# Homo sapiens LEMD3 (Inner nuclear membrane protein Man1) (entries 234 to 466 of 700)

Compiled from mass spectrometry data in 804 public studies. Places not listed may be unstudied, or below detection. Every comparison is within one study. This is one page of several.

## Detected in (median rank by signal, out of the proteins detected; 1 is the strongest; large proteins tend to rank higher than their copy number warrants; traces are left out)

  bone marrow mesenchymal stromal cells: #2300 of 4800 (2 studies, 2200 to 2400)
  iPSC-derived cardioids: #2200 of 4600 (1 study)
  WM239A cells: #2800 of 7200 (1 study)
  A549 cells: #2700 of 6700 (20 studies, middle half 2600 to 2800)
  EA.hy926 cells: #2900 of 7900 (2 studies, 2600 to 3300)
  OCI-Ly1 cells: #3000 of 7900 (1 study)
  HEK293A cells: #2200 of 4400 (1 study)
  peripheral blood leukemia cells: #2500 of 5600 (3 studies, 2100 to 3500)
  induced hepatocytes: #2600 of 5900 (1 study)
  HFFF-TERT fibroblasts (Homo sapiens with human cytomegalovirus): #2500 of 5800 (1 study)
  BT40 cells: #2300 of 4600 (1 study)
  colon cancer cells: #2600 of 6100 (1 study)
  RPTEC/TERT1 cells: #2100 of 4000 (1 study)
  dermal fibroblasts: #2600 of 5900 (5 studies, 2400 to 3100)
  U-87 MG cells: #3000 of 7900 (2 studies)
  HGEK-16 gingival keratinocytes (Homo sapiens with Aggregatibacter aphrophilus): #1900 of 3300 (1 study)
  C-28/I2 cells: #2100 of 3800 (1 study)
  lung tumor: #2700 of 6600 (3 studies, 1700 to 4200)
  A549 cells (Homo sapiens with Severe acute respiratory syndrome coronavirus 2): #2600 of 6000 (2 studies, 2500 to 2800)
  mesenchymal stem cells: #2800 of 6900 (2 studies, 2400 to 3200)
  neural progenitor cells: #2900 of 7300 (3 studies, 2700 to 4600)
  AMO-1 cells: #2500 of 5300 (1 study)
  A431 cells: #3000 of 8000 (2 studies, 3000 to 3100)
  T-ALL cells: #2900 of 7500 (1 study)
  H441 cells: #3000 of 7700 (2 studies, 2900 to 3100)
  U1 cells (Homo sapiens with Human immunodeficiency virus 1): #2700 of 6400 (1 study)
  A549 cells (Homo sapiens with Influenza A virus): #2900 of 7100 (4 studies, 1600 to 3200)
  glioma stem cells: #2900 of 7000 (3 studies, 1700 to 2900)
  OMM2.5 cells: #2000 of 3400 (1 study)
  osteoblasts: #2900 of 7100 (1 study)
  KM12C cells: #2800 of 6800 (1 study)
  AML cells: #2600 of 5700 (3 studies, 1400 to 2800)
  T2 cells: #2400 of 4700 (1 study)
  bone marrow plasma cells: #2400 of 4900 (2 studies, 2300 to 2600)
  skin: #2300 of 4200 (4 studies, 2000 to 2700)
  HepG2 cells: #3000 of 7400 (14 studies, middle half 2100 to 3700)
  pancreatic tumor: #3200 of 8200 (2 studies, 3100 to 3200)
  92-1 cells: #1900 of 2900 (1 study)
  OMM2.3 cells: #2000 of 3300 (1 study)
  enteroids: #2800 of 6300 (1 study)
  MDA-MB-415 cells: #2200 of 4000 (1 study)
  HPAF-II cells: #2500 of 4900 (1 study)
  HGEK-16 gingival keratinocytes (Homo sapiens with Aggregatibacter aphrophilus with Aggregatibacter actinomycetemcomitans): #2000 of 3300 (1 study)
  craniopharyngioma: #2100 of 3600 (1 study)
  glioblastoma cells: #3300 of 8700 (2 studies, 2400 to 4200)
  DLD-1 cells: #2400 of 4600 (7 studies, 1000 to 3800)
  JHOC-5 cells: #2900 of 6900 (2 studies, 2400 to 3400)
  double-positive cells: #2700 of 5800 (1 study)
  THP-1 macrophages: #2600 of 5500 (5 studies, 1900 to 3100)
  HGEK-16 gingival keratinocytes (Homo sapiens with Aggregatibacter actinomycetemcomitans): #2000 of 3300 (1 study)
  SK-MEL-147 cells: #3200 of 8000 (1 study)
  THP-1 cells: #2500 of 5100 (15 studies, middle half 2200 to 2700)
  colon organoids: #2600 of 5400 (2 studies, 2300 to 2900)
  A2780 cells: #2800 of 6300 (2 studies)
  MM.1S cells: #2700 of 5900 (7 studies, 1800 to 3800)
  N/TERT keratinocytes: #2400 of 4700 (1 study)
  LNCaP AI cells: #2900 of 6700 (1 study)
  kidney cortex: #2800 of 6200 (1 study)
  glioblastoma primary cells: #2000 of 3200 (1 study)
  HGEK-16 gingival keratinocytes: #2000 of 3100 (1 study)
  SiHa cells (Homo sapiens with Human papillomavirus type 16): #2200 of 3900 (1 study)
  SW480 cells: #3000 of 6900 (7 studies, 2500 to 4100)
  retinal pigment epithelium: #3000 of 7100 (1 study)
  pluripotent stem cells: #2700 of 5600 (1 study)
  MOLT-4 cells: #2700 of 5600 (2 studies)
  NT2-D1 cells: #2500 of 4800 (1 study)
  thoracic aorta: #3000 of 6800 (1 study)
  U251 cells: #2900 of 6600 (2 studies, 2400 to 3500)
  intestinal organoid monolayers (Homo sapiens with microbial community): #2900 of 6300 (1 study)
  articular chondrocytes: #3100 of 7200 (1 study)
  lung microvascular endothelial cells: #2400 of 4600 (1 study)
  coronary artery smooth muscle cells: #2300 of 4000 (1 study)
  metastatic pancreatic ductal adenocarcinoma tumor: #3000 of 7000 (1 study)
  granulosa cells: #2600 of 5200 (2 studies, 2300 to 2900)
  A-498 cells: #3100 of 7400 (1 study)
  GAMG cells: #3000 of 7000 (2 studies, 2700 to 3300)
  PC-3 cells: #3000 of 6600 (8 studies, middle half 2400 to 3500)
  NB4 cells: #2800 of 6000 (1 study)
  H226 cells: #2000 of 3100 (1 study)
  AC16 cells: #2900 of 6500 (2 studies, 2700 to 3200)
  trophectoderm-like cells: #3400 of 8600 (1 study)
  HFF-1 cells (Homo sapiens with Monkeypox virus): #2000 of 3000 (1 study)
  BJ-5ta cells: #2900 of 6400 (1 study)
  mobilized peripheral blood CD34+ cells: #3300 of 8300 (1 study)
  VCaP cells: #2900 of 6300 (2 studies, 2800 to 3100)
  liver sinusoidal endothelial cells: #3000 of 6800 (1 study)
  HEL92.1.7 cells: #2800 of 5800 (1 study)
  monocytes: #2300 of 3900 (1 study)
  cardiac microtissue: #2100 of 3300 (1 study)
  KGN cells: #2400 of 4100 (1 study)
  SW620 cells: #3000 of 6800 (3 studies, 2300 to 3600)
  iPSC-derived microglia: #3000 of 6500 (1 study)
  OCI-AML2 cells: #2700 of 5200 (2 studies, 2300 to 3100)
  kidney tubulointerstitium: #3100 of 6800 (1 study)
  liver: #3100 of 7000 (3 studies, 1400 to 4800)
  patient-derived glioblastoma cells: #2400 of 4100 (1 study)
  MFM223 and MDA-MB-231 cells: #3100 of 6900 (1 study)
  AC16 cells (Homo sapiens with Severe acute respiratory syndrome coronavirus 2): #2500 of 4400 (1 study)
  PL-21 cells: #2800 of 5700 (1 study)
  HMy2.C1R cells: #3300 of 7700 (1 study)
  peripheral blood mononuclear cells: #2900 of 5900 (3 studies, 2500 to 4000)
  pancreatic duct-like organoids: #2500 of 4200 (1 study)
  DU145 cells: #3000 of 6200 (2 studies, 2800 to 3200)
  MV4-11 cells: #3100 of 6700 (5 studies, 1500 to 3500)
  U937 cells: #3000 of 6100 (4 studies, 1800 to 3400)
  SEM cells: #3400 of 8100 (1 study)
  WaGa cells (Homo sapiens with Merkel cell polyomavirus): #2400 of 4200 (1 study)
  SW1463 cells: #3500 of 8600 (1 study)
  cerebellum: #2300 of 3800 (1 study)
  patient-derived tumoroids: #3100 of 6600 (1 study)
  pancreatic islets: #2400 of 4100 (2 studies, 2300 to 2600)
  pancreatic stroma: #2800 of 5300 (1 study)
  placenta barrier model: #3200 of 7000 (1 study)
  NIH:OVCAR-3 cells: #2700 of 4900 (1 study)
  RPMI-8226 cells: #3000 of 6200 (2 studies, 2700 to 3300)
  MNT-1 cells: #2900 of 5800 (2 studies, 2000 to 3800)
  induced neurons: #3400 of 7600 (3 studies, 3300 to 3700)
  limbal epithelial stem cells: #2500 of 4100 (1 study)
  HUVEC: #3100 of 6500 (5 studies, 2100 to 3800)
  SK-OV-3 cells: #2600 of 4400 (4 studies, 1500 to 3400)
  Ramos cells: #2800 of 5400 (2 studies)
  dermal microvascular endothelial cells: #3200 of 6700 (2 studies, 3000 to 3300)
  RERF-LC-KJ cells: #2200 of 3300 (1 study)
  SK-N-BE(2) cells (Homo sapiens with Human alphaherpesvirus 3): #2900 of 5600 (1 study)
  diffuse intrinsic pontine glioma cells: #2400 of 3800 (1 study)
  chronic lymphocytic leukemia cells: #2500 of 4000 (2 studies, 2300 to 2600)
  aortic endothelial cells: #3600 of 8600 (1 study)
  brain endothelial cells: #3600 of 8500 (1 study)
  SW1990 cells: #3300 of 7000 (1 study)
  ABC-1 cells: #2300 of 3300 (1 study)
  endothelial cells: #2600 of 4300 (1 study)
  MEG-01 cells: #3400 of 7300 (2 studies, 3200 to 3500)
  SET-2 cells: #3000 of 5900 (1 study)
  K562 cells: #3300 of 7000 (13 studies, middle half 2500 to 4000)
  leukemic stem/progenitor cells: #3500 of 7800 (1 study)
  NCI-H2030 cells: #3000 of 5600 (2 studies, 2800 to 3200)
  blood neutrophils: #2700 of 4500 (3 studies, 2500 to 3000)
  OCI-AML5 cells: #3100 of 5900 (1 study)
  IGROV1 cells: #2900 of 5200 (1 study)
  cortical organoids: #2800 of 4900 (3 studies, 1900 to 3200)
  MKL-1 cells (Homo sapiens with Merkel cell polyomavirus): #2500 of 3900 (1 study)
  differentiated neural progenitor cells: #3100 of 5900 (1 study)
  brain microvascular endothelial cells: #2900 of 5300 (3 studies, 2900 to 3100)
  HCC1937 cells: #2600 of 4100 (1 study)
  VL-17A cells: #3100 of 6100 (1 study)
  transplanted colon organoids: #2700 of 4700 (1 study)
  colorectal tumor: #3600 of 8000 (2 studies, 3200 to 4000)
  breast tumor: #2700 of 4600 (5 studies, 1600 to 3500)
  BE(2)-C cells: #3500 of 7400 (1 study)
  BLM cells: #3500 of 7700 (1 study)
  exocrine pancreas parenchyma: #3100 of 5900 (1 study)
  A549-ACE2 cells (Homo sapiens with Severe acute respiratory syndrome coronavirus 2): #3000 of 5700 (3 studies, 2000 to 3800)
  iPSC-derived neurons: #3500 of 7500 (4 studies, 2200 to 4700)
  keratinocytes: #2500 of 3900 (4 studies, 2200 to 2600)
  Kasumi-1 cells: #2900 of 5200 (2 studies)
  UM-UC-3 cells: #2900 of 5200 (1 study)
  heart left ventricle: #3300 of 6800 (2 studies, 2800 to 3900)
  RS4;11 cells: #3100 of 5800 (1 study)
  HK-2 cells: #2800 of 4600 (2 studies, 2400 to 3200)
  ME-1 cells: #3100 of 5800 (1 study)
  kidney tubules: #2900 of 5000 (1 study)
  liver endothelial cells: #3700 of 8400 (1 study)
  lung endothelial cells: #3800 of 8500 (1 study)
  cultured adipocytes: #3200 of 6000 (1 study)
  cerebral organoids: #3400 of 6800 (5 studies, 2500 to 3700)
  KM12SM cells: #3300 of 6700 (1 study)
  blood outgrowth endothelial cells: #3700 of 8300 (1 study)
  kidney endothelial cells: #3800 of 8500 (1 study)
  Jurkat cells: #3400 of 7000 (10 studies, middle half 2800 to 3700)
  LPS141 cells: #3400 of 6600 (1 study)
  pancreas: #3300 of 6200 (3 studies, 2800 to 3700)
  A1847 cells: #2700 of 4400 (1 study)
  pancreatic neuroendocrine neoplasm: #3500 of 7000 (1 study)
  HPNE cells: #2900 of 4900 (1 study)
  Burkitt lymphoma tumor: #2900 of 4900 (1 study)
  SD-1 cells: #3100 of 5700 (1 study)
  colorectal adenoma: #3000 of 5200 (2 studies, 2700 to 3300)
  iPSC-derived cardiomyocytes: #3300 of 6400 (4 studies, 2200 to 3800)
  Panc-1 cells: #3400 of 6600 (5 studies, 2600 to 3700)
  LX-2 cells: #3600 of 7300 (2 studies, 3200 to 3900)
  stem cell-derived cerebral organoids: #3100 of 5600 (1 study)
  OPM-2 cells: #3800 of 8100 (1 study)
  EGI-1 cells: #3200 of 5800 (1 study)
  PNT1A cells: #3100 of 5300 (1 study)
  monocyte-derived macrophages: #3200 of 5800 (4 studies, 1100 to 3900)
  HEK293 Flp-In cells: #3900 of 8400 (1 study)
  skeletal muscle: #2900 of 4600 (2 studies, 2600 to 3100)
  ChiPS4 cells: #2600 of 3900 (1 study)
  cholangiocytes: #3700 of 7500 (1 study)
  SIG-M5 cells: #3200 of 5800 (1 study)
  SH-SY5Y cells: #3800 of 8000 (10 studies, middle half 3400 to 4300)
  A549-ACE2 cells: #3200 of 5700 (3 studies, 2100 to 3600)
  UT-7 cells: #3300 of 5900 (1 study)
  HCT-15 cells: #3300 of 5900 (2 studies, 3200 to 3400)
  451Lu cells: #2700 of 4000 (1 study)
  A549 cells (Homo sapiens with Influenza B virus): #3100 of 5300 (1 study)
  SCaBER cells: #3100 of 5400 (1 study)
  RCC4 cells: #3400 of 6300 (1 study)
  HFF cells infected with parasites (Toxoplasma gondii with Homo sapiens): #2700 of 4000 (1 study)
  HAP1 cells: #3600 of 7100 (9 studies, middle half 2400 to 4000)
  NCI-H1975 cells: #3800 of 7900 (1 study)
  SK-N-BE(2) cells: #3500 of 6600 (2 studies, 2900 to 4100)
  colon: #2900 of 4400 (3 studies, 2800 to 3500)
  THP-1 cells (Homo sapiens with Semliki Forest virus): #3000 of 4900 (1 study)
  T cells: #3000 of 4800 (4 studies, 2300 to 3600)
  AGS cells: #3200 of 5300 (3 studies, 2700 to 3700)
  Ewing sarcoma xenograft tumors (Homo sapiens with Mus musculus): #3300 of 5600 (1 study)
  ovarian carcinoma: #2900 of 4400 (1 study)
  endothelial colony forming cells: #4000 of 8300 (1 study)
  CD4+CCR6+ T cells: #3100 of 5000 (1 study)
  breast: #3600 of 6600 (2 studies, 2700 to 4400)
  skin organoid epidermis: #3700 of 7100 (1 study)
  HD-MB03 cells: #2900 of 4300 (2 studies, 2500 to 3300)
  2-cell embryo: #3400 of 6100 (1 study)
  intestinal epithelial cell monolayers: #3300 of 5500 (1 study)
  PLB-985 cells: #3400 of 5900 (1 study)
  LP-1 cells: #4000 of 8100 (1 study)
  jejunal enteroids: #3600 of 6700 (1 study)
  brain: #3300 of 5500 (2 studies, 2900 to 3700)
  EOL-1 cells: #3400 of 5900 (1 study)
  microglia: #3800 of 7200 (1 study)
  HK-2 cells (Homo sapiens with Severe acute respiratory syndrome coronavirus 2): #2900 of 4300 (1 study)
  cardiac endothelial cells: #4100 of 8400 (1 study)
  MIA PaCa-2 cells: #3600 of 6500 (4 studies, 3000 to 4800)
  iPSC-derived macrophages: #4300 of 9100 (1 study)
  melanoma: #3900 of 7400 (2 studies, 3600 to 4200)
  iPSC-derived cortical neurons: #3400 of 5500 (2 studies, 2800 to 3900)
  HEL cells: #3400 of 5500 (1 study)
  prefrontal cortex: #4300 of 8500 (1 study)
  iPSC-derived retinal pigment epithelium: #4000 of 7600 (1 study)
  OVSAHO cells: #3300 of 5000 (1 study)
  umbilical vein endothelial cells: #3600 of 5900 (3 studies, 1300 to 3900)
  ES-2 cells: #3300 of 4800 (1 study)